# Neurospora crassa fkr-4 (FK506-binding protein 4)

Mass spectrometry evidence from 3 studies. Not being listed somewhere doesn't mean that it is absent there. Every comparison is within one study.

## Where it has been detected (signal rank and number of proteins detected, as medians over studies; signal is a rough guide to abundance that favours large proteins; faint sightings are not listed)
- cultured cells | no. 500 of 3200 (2 studies, 380 to 630)
- mycelium | no. 880 of 3600 (1 study)
- conidia | no. 1100 of 3600 (1 study)